Macaca fascicularis MFN2 (Mitofusin 2)

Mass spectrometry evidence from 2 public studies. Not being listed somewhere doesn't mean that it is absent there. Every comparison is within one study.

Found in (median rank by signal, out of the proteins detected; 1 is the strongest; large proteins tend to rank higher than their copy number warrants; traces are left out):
  cerebral cortex; rank 1000 of 5300 (1 study)
  spinal cord; rank 1000 of 5200 (1 study)

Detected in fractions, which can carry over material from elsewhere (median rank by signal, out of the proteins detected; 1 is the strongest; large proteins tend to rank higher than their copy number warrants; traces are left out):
  cerebral cortex, synaptosomes; rank 2200 of 7900 (1 study)